Title: Plasmodium falciparum SRAP domain-containing protein, putative (PF3D7_1202100.1)

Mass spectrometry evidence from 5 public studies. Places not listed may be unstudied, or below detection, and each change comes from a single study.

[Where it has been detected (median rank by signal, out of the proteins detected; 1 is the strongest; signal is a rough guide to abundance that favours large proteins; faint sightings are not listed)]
* stage V gametocytes — no. 670 of 2300 (1 study)
* asexual blood stage (Plasmodium falciparum with Homo sapiens) — no. 1600 of 5900 (1 study)
* cultured cells — no. 2000 of 3800 (2 studies, 1400 to 2700)
* gametocytes — no. 2700 of 4300 (1 study)

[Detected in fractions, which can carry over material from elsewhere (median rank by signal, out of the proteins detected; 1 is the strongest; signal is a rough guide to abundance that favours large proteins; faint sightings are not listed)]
* gametocytes, 25-35% sucrose fraction — no. 430 of 1600 (1 study)